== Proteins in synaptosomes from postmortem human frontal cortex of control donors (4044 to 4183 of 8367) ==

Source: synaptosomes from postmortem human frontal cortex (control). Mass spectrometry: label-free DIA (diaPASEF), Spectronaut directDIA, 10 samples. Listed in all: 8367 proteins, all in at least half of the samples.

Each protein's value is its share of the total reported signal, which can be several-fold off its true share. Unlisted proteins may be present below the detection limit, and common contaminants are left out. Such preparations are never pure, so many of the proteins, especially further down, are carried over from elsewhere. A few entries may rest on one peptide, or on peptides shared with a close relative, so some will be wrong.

4044. BNIP3L, BCL2/adenovirus E1B 19 kDa protein-interacting protein 3-like  16 ppm
4045. STX16, Syntaxin-16  16 ppm
4046. DPCD, Protein DPCD  16 ppm
4047. LRRC58, Leucine-rich repeat-containing protein 58  16 ppm
4048. FCGR1A, High affinity immunoglobulin gamma Fc receptor I  16 ppm
4049. NRXN2, Neurexin-2  16 ppm
4050. CD99L2, CD99 antigen-like protein 2  16 ppm
4051. TRAF3, TNF receptor-associated factor 3  16 ppm
4052. RNF141, RING finger protein 141  16 ppm
4053. PPM1L, Protein phosphatase 1L  16 ppm
4054. ACE, Angiotensin-converting enzyme  16 ppm
4055. GALC, Galactocerebrosidase  16 ppm
4056. IFT27, Intraflagellar transport protein 27 homolog  16 ppm
4057. TMEM120A, Transmembrane protein 120A  16 ppm
4058. CA11, Carbonic anhydrase-related protein 11  16 ppm
4059. REPS1, RalBP1-associated Eps domain-containing protein 1  16 ppm
4060. RAP2C, Ras-related protein Rap-2c  16 ppm
4061. PCP4, Calmodulin regulator protein PCP4  16 ppm
4062. UBL3, Ubiquitin-like protein 3  16 ppm
4063. CA10, Carbonic anhydrase-related protein 10  16 ppm
4064. MZT2B, Mitotic-spindle organizing protein 2B  16 ppm
4065. MGRN1, E3 ubiquitin-protein ligase MGRN1  16 ppm
4066. NMRAL1, NmrA-like family domain-containing protein 1  16 ppm, found in 9 of 10
4067. OR5AS1, Olfactory receptor 5AS1  16 ppm, found in 9 of 10
4068. DPY19L1, Protein C-mannosyl-transferase DPY19L1  16 ppm
4069. MRPL42, Large ribosomal subunit protein mL42  16 ppm
4070. IPO9, Importin-9  16 ppm
4071. QRICH1, Transcriptional regulator QRICH1  16 ppm
4072. CD99, CD99 antigen  16 ppm, found in 9 of 10
4073. YIPF4, Protein YIPF4  16 ppm
4074. FAM107A, Actin-associated protein FAM107A  16 ppm, found in 9 of 10
4075. SCIN, Scinderin  16 ppm
4076. CREG2, Protein CREG2  16 ppm
4077. UNC5A, Netrin receptor UNC5A  16 ppm
4078. EIF5B, Eukaryotic translation initiation factor 5B  16 ppm
4079. KLHL26, Kelch-like protein 26  15 ppm
4080. DEGS1, Sphingolipid delta(4)-desaturase DES1  15 ppm
4081. LPP, Lipoma-preferred partner  15 ppm
4082. RGS17, Regulator of G-protein signaling 17  15 ppm
4083. HDAC9, Histone deacetylase 9  15 ppm
4084. EIF3M, Eukaryotic translation initiation factor 3 subunit M  15 ppm
4085. WIPF1, WAS/WASL-interacting protein family member 1  15 ppm
4086. TMEM243, Transmembrane protein 243  15 ppm
4087. SLC18B1, MFS-type transporter SLC18B1  15 ppm
4088. SF3B2, Splicing factor 3B subunit 2  15 ppm
4089. WDR24, GATOR2 complex protein WDR24  15 ppm
4090. SWAP70, Switch-associated protein 70  15 ppm
4091. INF2, Inverted formin-2  15 ppm
4092. NEK1, Serine/threonine-protein kinase Nek1  15 ppm
4093. SSTR2, Somatostatin receptor type 2  15 ppm
4094. SELENOI, Ethanolaminephosphotransferase 1  15 ppm
4095. GPAT4, Glycerol-3-phosphate acyltransferase 4  15 ppm
4096. EPHX2, Bifunctional epoxide hydrolase 2  15 ppm
4097. USP10, Ubiquitin carboxyl-terminal hydrolase 10  15 ppm
4098. SPINT2, Kunitz-type protease inhibitor 2  15 ppm
4099. AMPD3, AMP deaminase 3  15 ppm
4100. PTRHD1, Putative peptidyl-tRNA hydrolase PTRHD1  15 ppm
4101. DGKG, Diacylglycerol kinase gamma  15 ppm
4102. IGSF11, Immunoglobulin superfamily member 11  15 ppm
4103. ADPRS, ADP-ribosylhydrolase ARH3  15 ppm
4104. CEP41, Centrosomal protein of 41 kDa  15 ppm
4105. ELAC2, Zinc phosphodiesterase ELAC protein 2  15 ppm
4106. NHLRC2, NHL repeat-containing protein 2  15 ppm
4107. ARG1, Arginase-1  15 ppm
4108. KSR1, Kinase suppressor of Ras 1  15 ppm
4109. TOMM5, Mitochondrial import receptor subunit TOM5 homolog  15 ppm
4110. UBE3C, Ubiquitin-protein ligase E3C  15 ppm
4111. LRRTM4, Leucine-rich repeat transmembrane neuronal protein 4  15 ppm
4112. OSBPL9, Oxysterol-binding protein-related protein 9  15 ppm
4113. FGF2, Fibroblast growth factor 2  15 ppm
4114. REEP1, Receptor expression-enhancing protein 1  15 ppm
4115. SLC12A9, Solute carrier family 12 member 9  15 ppm
4116. SERPINB9, Serpin B9  15 ppm
4117. CASTOR2, Cytosolic arginine sensor for mTORC1 subunit 2  15 ppm
4118. MON2, Protein MON2 homolog  15 ppm
4119. API5, Apoptosis inhibitor 5  15 ppm
4120. EIF4A3, Eukaryotic initiation factor 4A-III  15 ppm
4121. RBMXL1, RNA binding motif protein, X-linked-like-1  15 ppm
4122. PAK5, Serine/threonine-protein kinase PAK 5  15 ppm
4123. HSPB8, Heat shock protein beta-8  15 ppm
4124. CCS, Copper chaperone for superoxide dismutase  15 ppm
4125. SCN4B, Sodium channel regulatory subunit beta-4  15 ppm
4126. RNF185, E3 ubiquitin-protein ligase RNF185  15 ppm
4127. BCAM, Basal cell adhesion molecule  15 ppm
4128. PTTG1IP, Pituitary tumor-transforming gene 1 protein-interacting protein  15 ppm
4129. SCYL2, SCY1-like protein 2  15 ppm
4130. LMAN2L, VIP36-like protein  15 ppm
4131. SLC25A44, Solute carrier family 25 member 44  15 ppm
4132. MYO1B, Unconventional myosin-Ib  15 ppm
4133. ARHGEF28, Rho guanine nucleotide exchange factor 28  15 ppm
4134. OPTN, Optineurin  15 ppm
4135. HOPX, Homeodomain-only protein  15 ppm
4136. PIGT, GPI-anchor transamidase component PIGT  15 ppm
4137. RANGAP1, Ran GTPase-activating protein 1  15 ppm
4138. SNX18, Sorting nexin-18  15 ppm
4139. MRPL3, Large ribosomal subunit protein uL3m  15 ppm
4140. ASIC1, Acid-sensing ion channel 1  15 ppm
4141. MPP3, MAGUK p55 subfamily member 3  15 ppm
4142. DYNC2H1, Cytoplasmic dynein 2 heavy chain 1  15 ppm
4143. PTPRG, Receptor-type tyrosine-protein phosphatase gamma  15 ppm
4144. RABEP1, Rab GTPase-binding effector protein 1  15 ppm
4145. DCN, Decorin  15 ppm
4146. SYT11, Synaptotagmin-11  15 ppm
4147. USP16, Ubiquitin carboxyl-terminal hydrolase 16  15 ppm
4148. DENND5B, DENN domain-containing protein 5B  15 ppm
4149. PFAS, Phosphoribosylformylglycinamidine synthase  15 ppm
4150. ELAPOR2, Endosome/lysosome-associated apoptosis and autophagy regulator family member 2  15 ppm
4151. ALG5, Dolichyl-phosphate beta-glucosyltransferase  15 ppm
4152. BAD, Bcl2-associated agonist of cell death  15 ppm
4153. USP11, Ubiquitin carboxyl-terminal hydrolase 11  15 ppm
4154. LSM8, U6 snRNA-associated Sm-like protein LSm8  15 ppm
4155. TANGO2, Transport and Golgi organization protein 2 homolog  15 ppm
4156. FSAF1, 40S small subunit processome assembly factor 1  15 ppm, found in 9 of 10
4157. HDHD5, Haloacid dehalogenase-like hydrolase domain-containing 5  15 ppm
4158. DGKA, Diacylglycerol kinase alpha  15 ppm
4159. GLRX, Glutaredoxin-1  15 ppm
4160. ASTN2, Astrotactin-2  15 ppm
4161. TBC1D5, TBC1 domain family member 5  15 ppm
4162. GOLM2, Protein GOLM2  15 ppm
4163. PMM2, Phosphomannomutase 2  15 ppm
4164. MMAA, Methylmalonic aciduria type A protein, mitochondrial  15 ppm
4165. TMTC4, Protein O-mannosyl-transferase TMTC4  15 ppm
4166. PPP2R5A, Serine/threonine-protein phosphatase 2A 56 kDa regulatory subunit alpha isoform  15 ppm
4167. PLG, Plasminogen  15 ppm
4168. JAGN1, Protein jagunal homolog 1  15 ppm
4169. GSPT2, Eukaryotic peptide chain release factor GTP-binding subunit ERF3B  15 ppm
4170. RTRAF, RNA transcription, translation and transport factor protein  15 ppm
4171. UBE2E2, Ubiquitin-conjugating enzyme E2 E2  15 ppm
4172. AP3S2, AP-3 complex subunit sigma-2  15 ppm
4173. ALKBH4, Alpha-ketoglutarate-dependent dioxygenase alkB homolog 4  15 ppm
4174. L2HGDH, L-2-hydroxyglutarate dehydrogenase, mitochondrial  15 ppm
4175. PARS2, Probable proline--tRNA ligase, mitochondrial  15 ppm
4176. ASPHD1, Aspartate beta-hydroxylase domain-containing protein 1  15 ppm
4177. PHLDA1, Pleckstrin homology-like domain family A member 1  15 ppm
4178. HDAC11, Histone deacetylase 11  15 ppm
4179. ELP3, Elongator complex protein 3  15 ppm
4180. MORF4L2, Mortality factor 4-like protein 2  15 ppm
4181. HOMER2, Homer protein homolog 2  15 ppm
4182. PDE10A, cAMP and cAMP-inhibited cGMP 3',5'-cyclic phosphodiesterase 10A  15 ppm
4183. APBB2, Amyloid beta precursor protein binding family B member 2  15 ppm